Title: O57535 (Nucleoside diphosphate kinase) in Gallus gallus

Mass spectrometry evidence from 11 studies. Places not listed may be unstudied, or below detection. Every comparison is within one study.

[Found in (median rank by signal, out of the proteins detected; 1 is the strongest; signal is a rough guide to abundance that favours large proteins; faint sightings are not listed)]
  midbrain [no. 24 of 5800 (1 study)]
  DF-1 cells (Gallus gallus with Infectious bursal disease virus) [no. 39 of 2900 (1 study)]
  DT40 cells [no. 49 of 4100 (1 study)]
  brain [no. 68 of 6300 (1 study)]
  DF-1 cells [no. 56 of 2800 (1 study)]
  egg tooth [no. 44 of 1400 (1 study)]
  embryonic fibroblasts [no. 59 of 2300 (1 study)]
  upper beak epithelium [no. 49 of 1500 (1 study)]
  bursa of Fabricius (Gallus gallus with Reticuloendotheliosis virus) [no. 440 of 5600 (1 study)]
  breast muscle [no. 200 of 840 (2 studies, 140 to 250)]
  blood plasma [no. 340 of 660 (1 study)]

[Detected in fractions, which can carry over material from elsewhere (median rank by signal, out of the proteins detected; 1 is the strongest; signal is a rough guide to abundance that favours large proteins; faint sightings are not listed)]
  pectoralis major muscle, sarcoplasmic reticulum [no. 90 of 1700 (1 study)]
  DT40 cells, chromatin [no. 540 of 4200 (1 study)]